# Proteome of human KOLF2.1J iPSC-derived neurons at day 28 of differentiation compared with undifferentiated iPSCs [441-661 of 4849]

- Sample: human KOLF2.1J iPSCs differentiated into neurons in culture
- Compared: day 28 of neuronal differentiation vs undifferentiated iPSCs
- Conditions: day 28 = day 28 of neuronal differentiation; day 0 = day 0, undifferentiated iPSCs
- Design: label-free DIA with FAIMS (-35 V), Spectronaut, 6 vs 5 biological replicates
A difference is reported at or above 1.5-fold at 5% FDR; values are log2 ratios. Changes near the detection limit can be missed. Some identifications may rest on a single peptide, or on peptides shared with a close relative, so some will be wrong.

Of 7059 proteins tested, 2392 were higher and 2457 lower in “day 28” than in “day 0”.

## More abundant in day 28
- SYT7, Synaptotagmin-7 — +5.7, 6/6 agree
- SYP, Synaptophysin — +5.7, 6/6 agree
- ATAT1, Alpha-tubulin N-acetyltransferase 1 — +5.7, 6/6 agree
- NFASC, Neurofascin — +5.6, 6/6 agree
- CBARP, Voltage-dependent calcium channel beta subunit-associated regulatory protein — +5.6, 6/6 agree
- MRAS, Ras-related protein M-Ras — +5.6, 6/6 agree
- SFXN3, Sideroflexin-3 — +5.6, 6/6 agree
- ASIC1, Acid-sensing ion channel 1 — +5.6, 6/6 agree
- LRIT1, Leucine-rich repeat, immunoglobulin-like domain and transmembrane domain-containing protein 1 — +5.5, 4/4 agree
- TMEM35A, Novel acetylcholine receptor chaperone — +5.5, 6/6 agree
- SNPH, Syntaphilin — +5.5, 6/6 agree
- WDR47, WD repeat-containing protein 47 — +5.5, 6/6 agree
- SNAP91, Clathrin coat assembly protein AP180 — +5.5, 6/6 agree
- PPP2R5B, Serine/threonine-protein phosphatase 2A 56 kDa regulatory subunit beta isoform — +5.4, 6/6 agree
- MAPRE3, Microtubule-associated protein RP/EB family member 3 — +5.4, 6/6 agree
- PCDHGB6, Protocadherin gamma-B6 — +5.4, 6/6 agree
- DISP2, Protein dispatched homolog 2 — +5.3, 6/6 agree
- PEX5L, PEX5-related protein — +5.3, 6/6 agree
- NDRG4, NDRG family member 4 — +5.3, 6/6 agree
- ELAPOR2, Endosome/lysosome-associated apoptosis and autophagy regulator family member 2 — +5.3, 6/6 agree
- AKR1C2, Aldo-keto reductase family 1 member C2 — +5.3, 6/6 agree
- ATL1, Atlastin-1 — +5.3, 6/6 agree
- ALCAM, CD166 antigen — +5.3, 6/6 agree
- CPE, Carboxypeptidase E — +5.3, 6/6 agree
- GPC2, Glypican-2 — +5.3, 6/6 agree
- PLXNA2, Plexin-A2 — +5.3, 6/6 agree
- BHMT, Betaine--homocysteine S-methyltransferase 1 — +5.3, 4/4 agree
- STXBP1, Syntaxin-binding protein 1 — +5.3, 6/6 agree
- EEF1A2, Elongation factor 1-alpha 2 — +5.2, 6/6 agree
- MYO5A, Unconventional myosin-Va — +5.2, 6/6 agree
- CD99L2, CD99 antigen-like protein 2 — +5.2, 6/6 agree
- LRIF1, Ligand-dependent nuclear receptor-interacting factor 1 — +5.2, 6/6 agree
- CTNNA2, Catenin alpha-2 — +5.2, 6/6 agree
- PLPPR3, Phospholipid phosphatase-related protein type 3 — +5.1, 6/6 agree
- NKAIN1, Sodium/potassium-transporting ATPase subunit beta-1-interacting protein 1 — +5.1, 6/6 agree
- DNM1, Dynamin-1 — +5.1, 6/6 agree
- ARHGAP22, Rho GTPase-activating protein 22 — +5.1, 6/6 agree
- STEAP3, Metalloreductase STEAP3 — +5.1, 6/6 agree
- DMAC2L, ATP synthase subunit s, mitochondrial — +5.1, 5/5 agree
- EBF3, Transcription factor COE3 — +5.1, 6/6 agree
- H1-0, Histone H1.0 — +5.1, 6/6 agree
- ENDOD1, Endonuclease domain-containing 1 protein — +5.0, 6/6 agree
- CLCN4, H(+)/Cl(-) exchange transporter 4 — +5.0, 6/6 agree
- SEPTIN3, Neuronal-specific septin-3 — +5.0, 6/6 agree
- GPRIN1, G protein-regulated inducer of neurite outgrowth 1 — +5.0, 6/6 agree
- GNG2, Guanine nucleotide-binding protein G(I)/G(S)/G(O) subunit gamma-2 — +5.0, 6/6 agree
- NPTX1, Neuronal pentraxin-1 — +5.0, 6/6 agree
- EPB41L1, Band 4.1-like protein 1 — +5.0, 6/6 agree
- KAZN, Kazrin — +5.0, 6/6 agree
- KBTBD11, Kelch repeat and BTB domain-containing protein 11 — +4.9, 6/6 agree
- DPP6, A-type potassium channel modulatory protein DPP6 — +4.9, 6/6 agree
- EPHA5, Ephrin type-A receptor 5 — +4.9, 6/6 agree
- MAP1A, Microtubule-associated protein 1A — +4.9, 6/6 agree
- CLEC2A, C-type lectin domain family 2 member A — +4.9, 6/6 agree
- CNTFR, Ciliary neurotrophic factor receptor subunit alpha — +4.9, 6/6 agree
- INTU, Protein inturned — +4.9, 6/6 agree
- PPFIA3, Liprin-alpha-3 — +4.9, 6/6 agree
- SARM1, NAD(+) hydrolase SARM1 — +4.9, 6/6 agree

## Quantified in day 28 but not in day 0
- CPEB2, Cytoplasmic polyadenylation element-binding protein 2 — 5/6 replicates
- SCN2A, Sodium channel protein type 2 subunit alpha — 6/6 replicates
- CDH11, Cadherin-11 — 5/6 replicates
- FANCM, Fanconi anemia group M protein — 6/6 replicates
- MINAR1, Major intrinsically disordered Notch2-binding receptor 1 — 6/6 replicates
- ABLIM3, Actin-binding LIM protein 3 — 6/6 replicates
- RGMB, Repulsive guidance molecule B — 6/6 replicates
- AMER3, APC membrane recruitment protein 3 — 6/6 replicates
- DPP10, Inactive dipeptidyl peptidase 10 — 6/6 replicates
- FRMD3, FERM domain-containing protein 3 — 6/6 replicates
- TMTC4, Protein O-mannosyl-transferase TMTC4 — 6/6 replicates
- TMEM151A, Transmembrane protein 151A — 6/6 replicates
- SLC12A5, Solute carrier family 12 member 5 — 5/6 replicates
- PCDHGC4, Protocadherin gamma-C4 — 5/6 replicates
- PPP1R13B, Apoptosis-stimulating of p53 protein 1 — 5/6 replicates
- SLC6A17, Sodium-dependent neutral amino acid transporter SLC6A17 — 5/6 replicates
- MYO16, Unconventional myosin-XVI — 6/6 replicates
- POMT1, Protein O-mannosyl-transferase 1 — 6/6 replicates
- OPHN1, Oligophrenin-1 — 6/6 replicates
- ACHE, Acetylcholinesterase — 5/6 replicates
- ANKRD44, Serine/threonine-protein phosphatase 6 regulatory ankyrin repeat subunit B — 6/6 replicates
- GRK3, G protein-coupled receptor kinase 3 — 6/6 replicates
- JAM2, Junctional adhesion molecule B — 5/6 replicates
- APC2, Adenomatous polyposis coli protein 2 — 6/6 replicates
- EIF4E3, Eukaryotic translation initiation factor 4E type 3 — 5/6 replicates
- CD47, Leukocyte surface antigen CD47 — 5/6 replicates
- NYAP2, Neuronal tyrosine-phosphorylated phosphoinositide-3-kinase adapter 2 — 6/6 replicates
- FAM20C, Extracellular serine/threonine protein kinase FAM20C — 5/6 replicates
- GBA3, Cytosolic beta-glucosidase — 6/6 replicates
- SCN7A, Sodium channel protein type 7 subunit alpha — 6/6 replicates
- PCSK1, Neuroendocrine convertase 1 — 6/6 replicates
- NIPA1, Magnesium transporter NIPA1 — 6/6 replicates
- SH3RF3, E3 ubiquitin-protein ligase SH3RF3 — 5/6 replicates
- CRPPA, D-ribitol-5-phosphate cytidylyltransferase — 6/6 replicates
- TBC1D9, TBC1 domain family member 9 — 5/6 replicates
- CAPN10, Calpain-10 — 6/6 replicates
- DACT3, Dapper homolog 3 — 6/6 replicates
- LINGO2, Leucine-rich repeat and immunoglobulin-like domain-containing nogo receptor-interacting protein 2 — 5/6 replicates
- PRMT8, Protein arginine N-methyltransferase 8 — 5/6 replicates
- MYT1, Myelin transcription factor 1 — 5/6 replicates
- RAB27B, Ras-related protein Rab-27B — 5/6 replicates
- PNMA8C, Paraneoplastic antigen-like protein 8C — 5/6 replicates
- AKAP6, A-kinase anchor protein 6 — 5/6 replicates
- MAPK11, Mitogen-activated protein kinase 11 — 5/6 replicates
- GDNF, Glial cell line-derived neurotrophic factor — 5/6 replicates
- RALYL, RNA-binding Raly-like protein — 5/6 replicates

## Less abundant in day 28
- CSRP2, Cysteine and glycine-rich protein 2 — -3.5, 6/6 agree
- FLNA, Filamin-A — -3.5, 6/6 agree
- EIF1, Eukaryotic translation initiation factor 1 — -3.5, 2/2 agree
- MUC19, Mucin-19 — -3.5, 5/5 agree
- LIG1, DNA ligase 1 — -3.4, 6/6 agree
- EPPK1, Epiplakin — -3.4, 6/6 agree
- ARHGEF10, Rho guanine nucleotide exchange factor 10 — -3.4, 6/6 agree
- POLD1, DNA polymerase delta catalytic subunit — -3.4, 6/6 agree
- HAT1, Histone acetyltransferase type B catalytic subunit — -3.4, 6/6 agree
- SUFU, Suppressor of fused homolog — -3.4, 2/2 agree
- KIF15, Kinesin-like protein KIF15 — -3.4, 2/2 agree
- HLA-C, HLA class I histocompatibility antigen, C alpha chain — -3.4, 4/4 agree
- CENPU, Centromere protein U — -3.4, 5/5 agree
- SPART, Spartin — -3.4, 3/3 agree
- TYRO3, Tyrosine-protein kinase receptor TYRO3 — -3.4, 2/2 agree
- ZBTB9, Zinc finger and BTB domain-containing protein 9 — -3.4, 2/2 agree
- DSCC1, Sister chromatid cohesion protein DCC1 — -3.4, 2/2 agree
- CEP131, Centrosomal protein of 131 kDa — -3.3, 5/5 agree
- TENM2, Teneurin-2 — -3.3, 6/6 agree
- UTP3, Something about silencing protein 10 — -3.3, 4/4 agree
- PDLIM5, PDZ and LIM domain protein 5 — -3.3, 6/6 agree
- ZFAND5, AN1-type zinc finger protein 5 — -3.3, 5/5 agree
- RRP15, RRP15-like protein — -3.3, 3/3 agree
- SMC4, Structural maintenance of chromosomes protein 4 — -3.3, 6/6 agree
- EIF2D, Eukaryotic translation initiation factor 2D — -3.3, 2/2 agree
- HMGN2/HMGN3, Non-histone chromosomal protein HMG-17 — -3.3, 5/5 agree
- ZNHIT3, Zinc finger HIT domain-containing protein 3 — -3.3, 6/6 agree
- LPP, Lipoma-preferred partner — -3.3, 6/6 agree
- SNX33, Sorting nexin-33 — -3.3, 6/6 agree
- POLE3, DNA polymerase epsilon subunit 3 — -3.3, 5/5 agree
- FKBP10, Peptidyl-prolyl cis-trans isomerase FKBP10 — -3.3, 6/6 agree
- ASTE1, Single-strand DNA endonuclease ASTE1 — -3.2, 2/2 agree
- MOV10, Helicase MOV-10 — -3.2, 4/4 agree
- IQGAP2, Ras GTPase-activating-like protein IQGAP2 — -3.2, 6/6 agree
- NME4, Nucleoside diphosphate kinase, mitochondrial — -3.2, 5/5 agree
- EPB41L2, Band 4.1-like protein 2 — -3.2, 6/6 agree
- RNASEH2A, Ribonuclease H2 subunit A — -3.2, 5/5 agree
- ZNF281, Zinc finger protein 281 — -3.2, 6/6 agree
- G3BP1, Ras GTPase-activating protein-binding protein 1 — -3.2, 6/6 agree
- FANCI, Fanconi anemia group I protein — -3.2, 4/4 agree
- GALNT7, N-acetylgalactosaminyltransferase 7 — -3.2, 6/6 agree
- PLCB3, 1-phosphatidylinositol 4,5-bisphosphate phosphodiesterase beta-3 — -3.2, 6/6 agree
- FSTL1, Follistatin-related protein 1 — -3.2, 2/2 agree
- PPIE, Peptidyl-prolyl cis-trans isomerase E — -3.2, 6/6 agree
- NID2, Nidogen-2 — -3.2, 6/6 agree
- APOL2, Apolipoprotein L2 — -3.2, 2/2 agree
- NUP58, Nucleoporin p58/p45 — -3.2, 2/2 agree
- PPP2R1B, Serine/threonine-protein phosphatase 2A 65 kDa regulatory subunit A beta isoform — -3.1, 5/5 agree
- IQGAP3, Ras GTPase-activating-like protein IQGAP3 — -3.1, 2/2 agree
- YTHDC2, 3'-5' RNA helicase YTHDC2 — -3.1, 6/6 agree
- KIAA1143, Uncharacterized protein KIAA1143 — -3.1, 2/2 agree
- KNOP1, Lysine-rich nucleolar protein 1 — -3.1, 6/6 agree
- UTP4, U3 small nucleolar RNA-associated protein 4 homolog — -3.1, 6/6 agree
- P3H1, Prolyl 3-hydroxylase 1 — -3.1, 5/5 agree
- VCAN, Versican core protein — -3.1, 6/6 agree
- PIAS3, E3 SUMO-protein ligase PIAS3 — -3.1, 5/5 agree
- FAR1, Fatty acyl-CoA reductase 1 — -3.1, 6/6 agree
- MCMBP, Mini-chromosome maintenance complex-binding protein — -3.1, 6/6 agree

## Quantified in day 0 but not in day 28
- CDCP1, CUB domain-containing protein 1 — 5/5 replicates
- TIMELESS, Protein timeless homolog — 5/5 replicates
- COL6A2, Collagen alpha-2(VI) chain — 5/5 replicates
- CENPH, Centromere protein H — 5/5 replicates
- PRDM14, PR domain zinc finger protein 14 — 5/5 replicates
- CGNL1, Cingulin-like protein 1 — 5/5 replicates
- CEBPB, CCAAT/enhancer-binding protein beta — 5/5 replicates
- ARHGAP4, Rho GTPase-activating protein 4 — 5/5 replicates
- TNK1, Non-receptor tyrosine-protein kinase TNK1 — 5/5 replicates
- TONSL, Tonsoku-like protein — 5/5 replicates
- POLA2, DNA polymerase alpha subunit B — 5/5 replicates
- UGT8, 2-hydroxyacylsphingosine 1-beta-galactosyltransferase — 5/5 replicates
- MYCBP, c-Myc-binding protein — 5/5 replicates
- PKMYT1, Membrane-associated tyrosine- and threonine-specific cdc2-inhibitory kinase — 5/5 replicates
- PIM2, Serine/threonine-protein kinase pim-2 — 5/5 replicates
- NSL1, Kinetochore-associated protein NSL1 homolog — 5/5 replicates
- SPC24, Kinetochore protein Spc24 — 5/5 replicates
- ZHX2, Zinc fingers and homeoboxes protein 2 — 5/5 replicates
- TAGLN2, Transgelin-2 — 5/5 replicates
- APOBEC3C, DNA dC->dU-editing enzyme APOBEC-3C — 5/5 replicates
- MMACHC, Cyanocobalamin reductase / alkylcobalamin dealkylase — 5/5 replicates
- KANK2, KN motif and ankyrin repeat domain-containing protein 2 — 5/5 replicates
- C6orf132, Uncharacterized protein C6orf132 — 5/5 replicates
- SAAL1, Protein SAAL1 — 5/5 replicates
- ORC6, Origin recognition complex subunit 6 — 5/5 replicates
- METTL25, Probable methyltransferase-like protein 25 — 5/5 replicates
- ABT1, Activator of basal transcription 1 — 5/5 replicates
- SMTN, Smoothelin — 5/5 replicates
- ESPL1, Separin — 5/5 replicates
- CLDN7, Claudin-7 — 5/5 replicates
- CNOT11, CCR4-NOT transcription complex subunit 11 — 5/5 replicates
- FERMT1, Fermitin family homolog 1 — 5/5 replicates
- KRTCAP3, Keratinocyte-associated protein 3 — 5/5 replicates
- DEPDC1B, DEP domain-containing protein 1B — 5/5 replicates
- PPP1R35, Protein phosphatase 1 regulatory subunit 35 — 5/5 replicates
- PAIP2, Polyadenylate-binding protein-interacting protein 2 — 5/5 replicates
- DUSP6, Dual specificity protein phosphatase 6 — 5/5 replicates
- C1GALT1, Glycoprotein-N-acetylgalactosamine 3-beta-galactosyltransferase 1 — 5/5 replicates
- ADA, Adenosine deaminase — 5/5 replicates
- NFKB2, Nuclear factor NF-kappa-B p100 subunit — 5/5 replicates
- LARGE2, Xylosyl- and glucuronyltransferase LARGE2 — 5/5 replicates
- PIF1, ATP-dependent DNA helicase PIF1 — 5/5 replicates
- ITPR3, Inositol 1,4,5-trisphosphate-gated calcium channel ITPR3 — 5/5 replicates
- LRR1, Leucine-rich repeat protein 1 — 5/5 replicates
- IGSF1, Immunoglobulin superfamily member 1 — 5/5 replicates
- RFWD3, E3 ubiquitin-protein ligase RFWD3 — 5/5 replicates
- DUSP16, Dual specificity protein phosphatase 16 — 5/5 replicates
- EMB, Embigin — 5/5 replicates
- H1-1, Histone H1.1 — 5/5 replicates
- TCF7L1, Transcription factor 7-like 1 — 5/5 replicates
- SLC7A6OS, Probable RNA polymerase II nuclear localization protein SLC7A6OS — 5/5 replicates
- PMS2P11, Putative postmeiotic segregation increased 2-like protein 11 — 5/5 replicates
- KRT7, Keratin, type II cytoskeletal 7 — 5/5 replicates
- RAVER2, Ribonucleoprotein PTB-binding 2 — 5/5 replicates
- GINS4, DNA replication complex GINS protein SLD5 — 5/5 replicates
- PLA2G3, Group 3 secretory phospholipase A2 — 5/5 replicates
- PET100, Protein PET100 homolog, mitochondrial — 5/5 replicates
- MIS18A, Protein Mis18-alpha — 5/5 replicates
- FOXO1, Forkhead box protein O1 — 5/5 replicates